Mus musculus Bicc1, Protein bicaudal C homolog 1

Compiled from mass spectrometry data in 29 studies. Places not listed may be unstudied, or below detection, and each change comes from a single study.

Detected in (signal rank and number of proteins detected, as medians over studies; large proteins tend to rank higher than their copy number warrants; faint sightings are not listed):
podocytes — rank 880 of 7400 (1 study)
reprogrammed hepatocytes — rank 1100 of 3800 (1 study)
fibroblasts — rank 1900 of 7900 (1 study)
lung fibroblasts — rank 2400 of 7100 (1 study)
AML12 cells — rank 2600 of 5800 (2 studies, 1300 to 3900)
iKras PDAC cells — rank 2600 of 5100 (1 study)
mIMCD-3 cells — rank 3000 of 5100 (2 studies, 2800 to 3100)
MEF cells — rank 3100 of 5100 (1 study)
kidney — rank 4100 of 7500 (4 studies, 1200 to 5700)
pericytes — rank 3400 of 5000 (1 study)
skin fibroblasts — rank 3500 of 5400 (1 study)
pancreatic cancer cells — rank 4300 of 7100 (1 study)
embryonic fibroblasts — rank 5200 of 8500 (4 studies, 4700 to 5900)

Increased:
decellularized extracellular matrix of colon from mice | DSS colitis day 10 vs healthy | 1.6x (n=5)
mouse kidney medullary (KM) cells | ethanol vs untreated, in wild-type cells | quantified only in WT EtOH (n=3)
cytoplasmic fraction of livers from 3-month-old C57BL/6 mice | hepatocyte-specific Atg7 knockout vs control | 4.1x
quiescent primary lung fibroblasts from mice, grown to confluence in culture | 32 °C vs 37 °C, both in 350 mOsm/l medium | 2x (n=2)

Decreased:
mouse Hepa1-6 hepatoma cells | 6-AN/Cys@ZIF-8 (24 h) vs untreated | 2.1x (n=4)
RNA-crosslinked protein interface fraction (OOPS) of mouse iKras pancreatic ductal adenocarcinoma cells | Kras G12D induction (doxycycline 24 h) vs uninduced | 1.7x (n=6)
mouse iKras pancreatic ductal adenocarcinoma cells | Kras G12D induction (doxycycline 24 h) vs uninduced | 2.4x (n=2)
kidney of C57BL/6J mice | 4 weeks vs 1 week of age | quantified only in 1 week (n=10)
mouse embryonic fibroblast (MEF) cells | osmotic stress (sucrose 450 mosm/L, 24 h) vs control medium, both mock transfected | 4.4x (n=5)
mouse embryonic fibroblast (MEF) cells | osmotic stress (sucrose 450 mosm/L, 24 h) vs control medium, both Bpgm knockdown | 5.6x (n=5)

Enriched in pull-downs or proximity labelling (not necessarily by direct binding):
anti-GR ChIP pull-downs from mouse embryonic fibroblasts | anti-GR pull-down vs IgG pull-down, in wild-type cells | quantified only in wild-type GR (n=3)
streptavidin pull-downs of BirA*-fusion proximity labeling in mouse embryonic fibroblasts (MEFs) | BirA*-Roquin-1 pull-down vs BirA* alone | 35x (n=4)

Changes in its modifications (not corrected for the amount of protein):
S614 phosphorylation (Q99MQ1): mouse 3T3-L1 adipocytes differentiated in culture | dexamethasone vs untreated, both insulin-stimulated | 3.6x lower (n=4)
S614 phosphorylation (Q99MQ1): mouse 3T3-L1 adipocytes differentiated in culture | TNF vs untreated, both insulin-stimulated | 1.6x higher (n=4)
S614 phosphorylation (Q99MQ1): mouse NMuMG mammary epithelial cells stably expressing the indicated construct | Fgfr2 lacking exon 18 overexpression vs GFP | 2.1x lower (n=4)
S614 phosphorylation (Q99MQ1): mouse NMuMG mammary epithelial cells stably expressing the indicated construct | Fgfr2 lacking exon 18 vs full-length Fgfr2 | 2.3x lower (n=4)
S635 phosphorylation (Q99MQ1): mouse 3T3-L1 adipocytes differentiated in culture | dexamethasone vs untreated, both insulin-stimulated | 3.7x lower (n=4)
S635 phosphorylation (Q99MQ1): mouse 3T3-L1 adipocytes differentiated in culture | TNF vs untreated, both insulin-stimulated | 1.7x higher (n=4)
S635 phosphorylation (Q99MQ1): mouse 3T3-L1 adipocytes differentiated in culture | dexamethasone vs untreated, both unstimulated | 3.5x lower (n=4)
S635 phosphorylation (Q99MQ1): quiescent primary lung fibroblasts from mice, grown to confluence in culture | 32 °C vs 37 °C, both in 350 mOsm/l medium | 1.5x higher (n=2)
S635 phosphorylation (Q99MQ1): mouse NMuMG mammary epithelial cells stably expressing the indicated construct | Fgfr2 lacking exon 18 overexpression vs GFP | 3.3x lower (n=4)
S635 phosphorylation (Q99MQ1): mouse NMuMG mammary epithelial cells stably expressing the indicated construct | Fgfr2 lacking exon 18 vs full-length Fgfr2 | 2.4x lower (n=4)
S637 phosphorylation (Q99MQ1): mouse 3T3-L1 adipocytes differentiated in culture | TNF vs untreated, both insulin-stimulated | 1.9x higher (n=4)
S639 phosphorylation (Q99MQ1): mouse NMuMG mammary epithelial cells stably expressing the indicated construct | Fgfr2 lacking exon 18 fused to Bicc1 vs full-length Fgfr2 fused to Bicc1 | 2.9x higher (n=3)
S681 phosphorylation (Q99MQ1): mouse NMuMG mammary epithelial cells stably expressing the indicated construct | Fgfr2 lacking exon 18 overexpression vs GFP | quantified only in GFP control (n=4)
S681 phosphorylation (Q99MQ1): mouse NMuMG mammary epithelial cells stably expressing the indicated construct | Fgfr2 lacking exon 18 vs full-length Fgfr2 | quantified only in Fgfr2-FL (n=4)
S681 phosphorylation (Q99MQ1): mouse NMuMG mammary epithelial cells stably expressing the indicated construct | Fgfr2 lacking exon 18 fused to Bicc1 vs full-length Fgfr2 fused to Bicc1 | 3.2x lower (n=3)
S721 phosphorylation (Q99MQ1): mouse NMuMG mammary epithelial cells stably expressing the indicated construct | Fgfr2 lacking exon 18 fused to Bicc1 vs full-length Fgfr2 fused to Bicc1 | 5.3x lower (n=3)
S801 phosphorylation (Q99MQ1): mouse NMuMG mammary epithelial cells stably expressing the indicated construct | Fgfr2 lacking exon 18 overexpression vs GFP | quantified only in GFP control (n=4)
S805 phosphorylation (Q99MQ1): quiescent primary lung fibroblasts from mice, grown to confluence in culture | 32 °C vs 37 °C, both in 350 mOsm/l medium | 3.3x higher (n=2)
S805 phosphorylation (Q99MQ1): mouse NMuMG mammary epithelial cells stably expressing the indicated construct | Fgfr2 lacking exon 18 overexpression vs GFP | 3.1x lower (n=4)
S805 phosphorylation (Q99MQ1): mouse NMuMG mammary epithelial cells stably expressing the indicated construct | Fgfr2 lacking exon 18 vs full-length Fgfr2 | 2.7x lower (n=4)
S805 phosphorylation (Q99MQ1): mouse NMuMG mammary epithelial cells stably expressing the indicated construct | Fgfr2 lacking exon 18 fused to Bicc1 vs full-length Fgfr2 fused to Bicc1 | 2.2x higher (n=3)
S833 phosphorylation (Q99MQ1): quiescent primary lung fibroblasts from mice, grown to confluence in culture | 32 °C vs 37 °C, both in 350 mOsm/l medium | 1.8x higher (n=2)
S838 phosphorylation (Q99MQ1): quiescent primary lung fibroblasts from mice, grown to confluence in culture | 32 °C vs 37 °C, both in 350 mOsm/l medium | 2.2x higher (n=2)
S838 phosphorylation (Q99MQ1): mouse NMuMG mammary epithelial cells stably expressing the indicated construct | Fgfr2 lacking exon 18 fused to Bicc1 vs full-length Fgfr2 fused to Bicc1 | 2x higher (n=3)
T755 phosphorylation (Q99MQ1): mouse NMuMG mammary epithelial cells stably expressing the indicated construct | Fgfr2 lacking exon 18 fused to Bicc1 vs full-length Fgfr2 fused to Bicc1 | 1.6x higher (n=3)
Y250 phosphorylation (Q99MQ1): mouse NMuMG mammary epithelial cells stably expressing the indicated construct | Fgfr2 lacking exon 18 fused to Bicc1 vs full-length Fgfr2 fused to Bicc1 | 1.8x higher (n=3)
Y583 phosphorylation (Q99MQ1): mouse NMuMG mammary epithelial cells stably expressing the indicated construct | Fgfr2 lacking exon 18 fused to Bicc1 vs full-length Fgfr2 fused to Bicc1 | 2.4x higher (n=3)
Y733 phosphorylation (Q99MQ1): mouse NMuMG mammary epithelial cells stably expressing the indicated construct | Fgfr2 lacking exon 18 fused to Bicc1 vs full-length Fgfr2 fused to Bicc1 | 3.7x higher (n=3)
Y785 phosphorylation (Q99MQ1): mouse NMuMG mammary epithelial cells stably expressing the indicated construct | Fgfr2 lacking exon 18 fused to Bicc1 vs full-length Fgfr2 fused to Bicc1 | 3.2x higher (n=3)
Y793 phosphorylation (Q99MQ1): mouse NMuMG mammary epithelial cells stably expressing the indicated construct | Fgfr2 lacking exon 18 fused to Bicc1 vs full-length Fgfr2 fused to Bicc1 | 4.2x higher (n=3)
Y850 phosphorylation (Q99MQ1): mouse NMuMG mammary epithelial cells stably expressing the indicated construct | Fgfr2 lacking exon 18 fused to Bicc1 vs full-length Fgfr2 fused to Bicc1 | 2.2x higher (n=3)
Y856 phosphorylation (Q99MQ1): mouse NMuMG mammary epithelial cells stably expressing the indicated construct | Fgfr2 lacking exon 18 fused to Bicc1 vs full-length Fgfr2 fused to Bicc1 | 3x higher (n=3)
Y892 phosphorylation (Q99MQ1): mouse NMuMG mammary epithelial cells stably expressing the indicated construct | Fgfr2 lacking exon 18 fused to Bicc1 vs full-length Fgfr2 fused to Bicc1 | 1.8x higher (n=3)